# Rhot1 Mitochondrial Rho GTPase 1, Mus musculus (entries 1 to 169 of 338)

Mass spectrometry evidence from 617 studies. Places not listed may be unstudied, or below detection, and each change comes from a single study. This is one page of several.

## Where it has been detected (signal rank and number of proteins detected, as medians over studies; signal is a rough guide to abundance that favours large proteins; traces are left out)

• MII oocytes	no. 190 of 5200 (3 studies, 150 to 430)
• late 2-cell embryo	no. 190 of 5200 (2 studies, 180 to 200)
• late 1-cell embryo	no. 200 of 5200 (2 studies, 180 to 220)
• 8-cell embryo	no. 320 of 1900 (4 studies, 170 to 450)
• morula	no. 370 of 2400 (4 studies, 190 to 1000)
• 4-cell embryo	no. 310 of 1700 (4 studies, 180 to 380)
• hepatoma cells	no. 760 of 8600 (1 study)
• 2-cell embryo	no. 350 of 1800 (2 studies, 340 to 360)
• oocytes and preimplantation embryos	no. 450 of 2600 (1 study)
• 1-cell embryo	no. 410 of 2000 (2 studies, 390 to 420)
• KP-1 cells	no. 550 of 3600 (1 study)
• germinal vesicle oocytes	no. 630 of 3800 (2 studies, 490 to 760)
• full-grown oocytes	no. 590 of 3200 (2 studies, 580 to 600)
• small intestine	no. 870 of 6900 (1 study)
• oocytes	no. 480 of 2000 (8 studies, middle half 300 to 600)
• metaphase II oocytes	no. 440 of 1600 (1 study)
• neural retina	no. 880 of 6200 (2 studies, 810 to 940)
• blastocyst	no. 740 of 4300 (4 studies, 290 to 1700)
• kidney glomerulus	no. 1200 of 8800 (1 study)
• thalamus	no. 1300 of 8800 (1 study)
• adipose tissue	no. 1100 of 6500 (1 study)
• KPK cells	no. 870 of 3700 (1 study)
• retina	no. 800 of 3000 (16 studies, middle half 440 to 920)
• brown adipose tissue	no. 1000 of 4500 (10 studies, middle half 960 to 1200)
• right ventricle	no. 1100 of 4900 (3 studies, 880 to 1400)
• right atrium	no. 1100 of 5500 (2 studies, 830 to 1500)
• intestinal crypts	no. 950 of 3800 (2 studies, 800 to 1100)
• brainstem	no. 1100 of 5000 (2 studies, 1100 to 1200)
• left atrium	no. 1200 of 5300 (2 studies, 850 to 1500)
• gastric epithelial cells	no. 1100 of 4400 (1 study)
• circle of Willis	no. 1000 of 4000 (1 study)
• mixed forebrain culture	no. 950 of 3300 (1 study)
• thoracic aorta	no. 1500 of 7900 (1 study)
• liver-recruited macrophages	no. 1100 of 4600 (1 study)
• alveolar type 2 cells	no. 1000 of 3700 (1 study)
• hippocampal graft (Homo sapiens with Mus musculus)	no. 1500 of 7600 (1 study)
• mini-oocytes	no. 1300 of 6000 (1 study)
• hippocampal neurons	no. 1400 of 7300 (2 studies, 1200 to 1700)
• mesangial cells	no. 1000 of 3500 (1 study)
• hepatocytes	no. 1200 of 4900 (4 studies, 1000 to 1600)
• left ventricle	no. 1200 of 4800 (5 studies, 880 to 1900)
• hypothalamus	no. 1300 of 5000 (8 studies, middle half 1100 to 1400)
• MIN6 cells	no. 1300 of 5600 (2 studies, 1300 to 1400)
• gonadal white adipocytes	no. 1600 of 7600 (1 study)
• striatum	no. 1300 of 5200 (8 studies, middle half 1200 to 1400)
• inhibitory forebrain neurons	no. 1100 of 3800 (1 study)
• primary neurons	no. 1800 of 9200 (1 study)
• brain	no. 1300 of 5200 (38 studies, middle half 1100 to 1600)
• nucleus accumbens	no. 1100 of 3500 (2 studies, 1000 to 1200)
• spinal cord neural stem cells	no. 1400 of 5400 (1 study)
• cancer-associated fibroblasts	no. 1400 of 5500 (1 study)
• brain endothelial cells	no. 1400 of 4900 (4 studies, 1100 to 1600)
• cortex	no. 1300 of 4200 (3 studies, 1200 to 1600)
• kidney	no. 1400 of 5100 (25 studies, middle half 1100 to 1700)
• kidney tubules	no. 1600 of 6100 (2 studies)
• hippocampus	no. 1300 of 4300 (40 studies, middle half 1200 to 1500)
• cerebellum	no. 1200 of 3600 (11 studies, middle half 1100 to 1500)
• cultured hippocampal neurons	no. 1400 of 4400 (1 study)
• corpus callosum	no. 1500 of 5100 (2 studies)
• glomeruli	no. 2100 of 9700 (1 study)
• ML-1 cells	no. 1800 of 7000 (1 study)
• granulosa cells	no. 1200 of 3200 (1 study)
• pancreatic islets	no. 1700 of 5900 (5 studies, 1100 to 2500)
• cerebral cortex	no. 1600 of 5000 (13 studies, middle half 1100 to 1600)
• embryo	no. 1600 of 5400 (2 studies, 250 to 3000)
• cortical neurons	no. 1600 of 5200 (8 studies, middle half 1300 to 1800)
• small intestine epithelium	no. 1600 of 4900 (1 study)
• cortical neurons (Mus musculus with West Nile virus)	no. 1600 of 4800 (1 study)
• subcutaneous adipose tissue	no. 2100 of 8700 (1 study)
• Neuro-2a cells	no. 1900 of 6900 (3 studies, 1600 to 2600)
• olfactory bulb	no. 1400 of 3600 (3 studies, 1400 to 1600)
• cardiomyocytes	no. 1400 of 3900 (2 studies, 900 to 2000)
• fibroblasts	no. 1900 of 6400 (2 studies, 1700 to 2100)
• tendon	no. 1300 of 3000 (2 studies, 970 to 1600)
• Y1 cells	no. 1400 of 3400 (1 study)
• lung tumor	no. 1600 of 4400 (1 study)
• forebrain excitatory neurons	no. 1600 of 4700 (1 study)
• ovary	no. 2000 of 6900 (2 studies, 1600 to 2400)
• cortico-hippocampal neurons	no. 1500 of 3800 (1 study)
• heart	no. 1500 of 4000 (28 studies, middle half 1200 to 1800)
• dorsal root ganglion	no. 2100 of 7900 (3 studies, 1400 to 2200)
• colon epithelium (Mus musculus with Citrobacter rodentium)	no. 1900 of 6300 (1 study)
• glomerular endothelial cells	no. 1600 of 4000 (1 study)
• spinal cord	no. 1400 of 3300 (4 studies, 760 to 1700)
• diaphragm	no. 2000 of 6100 (1 study)
• LLC cells	no. 1900 of 5500 (1 study)
• gastruloids	no. 1800 of 5000 (1 study)
• podocytes	no. 1900 of 5500 (2 studies, 1100 to 2600)
• stomach	no. 2200 of 7700 (3 studies, 1600 to 2600)
• prefrontal cortex	no. 1900 of 5600 (4 studies, 1500 to 2500)
• visceral adipose tissue	no. 2400 of 8700 (1 study)
• γδT17 cells	no. 2000 of 6100 (1 study)
• aorta	no. 1700 of 4400 (3 studies, 960 to 1800)
• ventral tegmental area	no. 1500 of 3200 (1 study)
• glomerulus	no. 1700 of 4200 (5 studies, 880 to 1800)
• mIMCD-3 cells	no. 1900 of 5100 (2 studies, 1500 to 2300)
• astrocytes	no. 2200 of 6800 (2 studies, 1800 to 2600)
• peritoneal macrophages	no. 2200 of 6800 (1 study)
• gastrocnemius muscle	no. 1700 of 4100 (3 studies, 1600 to 2300)
• C2C12 myotubes	no. 2000 of 5400 (2 studies, 1700 to 2200)
• neural stem cells	no. 1700 of 4000 (3 studies, 1500 to 2100)
• liver	no. 1900 of 5200 (72 studies, middle half 1600 to 2300)
• lung fibroblasts	no. 2300 of 7100 (1 study)
• intestinal epithelial cells	no. 2300 of 7300 (1 study)
• primary myoblasts	no. 1900 of 5000 (2 studies, 1700 to 2100)
• heart left ventricle	no. 1900 of 4600 (4 studies, 1200 to 2100)
• C2C12 cells	no. 2100 of 6100 (2 studies, 2000 to 2300)
• NCU10K cells	no. 1700 of 3600 (1 study)
• splenic red pulp macrophages	no. 2200 of 6400 (1 study)
• NSC-34 cells	no. 2200 of 6300 (1 study)
• cardiac outflow tract	no. 2200 of 6200 (1 study)
• jejunum	no. 2400 of 7600 (2 studies, 2400 to 2500)
• lung	no. 2100 of 5700 (16 studies, middle half 1800 to 2500)
• heart infarct border zone	no. 1500 of 2900 (1 study)
• hippocampal slice culture	no. 1200 of 1800 (1 study)
• dentate gyrus	no. 1700 of 3800 (2 studies, 1400 to 2100)
• primary hepatocytes	no. 2000 of 4900 (2 studies, 1700 to 2300)
• frontal cortex	no. 2100 of 5400 (2 studies, 1300 to 2800)
• cerebral microvessels	no. 1400 of 2300 (1 study)
• GT1-7 cells	no. 1700 of 3700 (1 study)
• superior mesenteric artery	no. 1400 of 2400 (1 study)
• pancreas	no. 2500 of 7400 (2 studies, 2400 to 2600)
• bEnd.3 cells	no. 2100 of 5300 (2 studies)
• cortical cultures	no. 1900 of 4200 (1 study)
• E0771 cells	no. 2200 of 6000 (1 study)
• embryonic fibroblasts	no. 2300 of 6400 (19 studies, middle half 2100 to 2500)
• J774A.1 cells	no. 2200 of 5900 (1 study)
• hippocampal CA pyramidal cell layer	no. 1800 of 3800 (1 study)
• peritoneal mast cells	no. 2000 of 4700 (1 study)
• spleen B cells	no. 2300 of 5900 (2 studies, 2100 to 2400)
• tenocytes	no. 2400 of 6200 (1 study)
• alveolar macrophages	no. 1900 of 4000 (1 study)
• embryonic cerebral cortex	no. 2400 of 6200 (2 studies, 1800 to 2900)
• neuroblastoma tumor	no. 2700 of 8200 (2 studies, 2300 to 3200)
• spinal cord macrophages	no. 2800 of 8400 (1 study)
• preosteoclasts	no. 2300 of 5600 (1 study)
• submandibular gland	no. 1900 of 3900 (1 study)
• Hepa 1-6 cells	no. 2400 of 6100 (2 studies, 2200 to 2600)
• macrophages	no. 2300 of 5500 (2 studies)
• ear dermis	no. 1400 of 2000 (1 study)
• MEF cells	no. 2200 of 5100 (1 study)
• intestinal organoids	no. 2300 of 5300 (2 studies, 1900 to 2600)
• quadriceps muscle	no. 2000 of 4200 (2 studies, 1800 to 2200)
• IMG microglial cells	no. 2700 of 7700 (2 studies, 2000 to 3500)
• cortical cultures (Mus musculus with Human alphaherpesvirus 1)	no. 2000 of 4100 (1 study)
• liver endothelial cells	no. 2000 of 4100 (1 study)
• lymph node fibroblastic reticular cells	no. 1600 of 2800 (1 study)
• thymus	no. 2800 of 7800 (3 studies, 2100 to 3000)
• mast cells	no. 2500 of 6600 (1 study)
• nucleus pulposus	no. 2100 of 4300 (1 study)
• RAW264.7 cells	no. 2300 of 5300 (3 studies, 1400 to 2600)
• Purkinje cells	no. 1600 of 2600 (1 study)
• leukemia stem cells	no. 2500 of 6100 (2 studies, 2400 to 2600)
• spermatogonia	no. 2400 of 5900 (2 studies, 1900 to 2900)
• spermatocytes	no. 2700 of 7000 (1 study)
• B16 cells	no. 2400 of 5600 (1 study)
• dentate gyrus granule cell layer	no. 1900 of 3700 (1 study)
• reprogrammed hepatocytes	no. 2000 of 3800 (1 study)
• N9 microglia	no. 2600 of 6300 (1 study)
• medial prefrontal cortex	no. 1600 of 2400 (1 study)
• soleus muscle	no. 2300 of 4900 (4 studies, 1600 to 2700)
• Hoxb8-derived macrophages	no. 2300 of 5100 (2 studies, 2200 to 2400)
• cortical astrocytes	no. 2600 of 6500 (1 study)
• skin fibroblasts	no. 2400 of 5400 (1 study)
• marginal zone B cells	no. 2300 of 4900 (1 study)
• muscle stem cells	no. 2500 of 5900 (2 studies, 1700 to 3300)
• splenic marginal zone B cells	no. 2300 of 4900 (1 study)
• embryonic stem cells	no. 2300 of 5000 (23 studies, middle half 2000 to 2700)
• cultured microglia	no. 2700 of 7000 (1 study)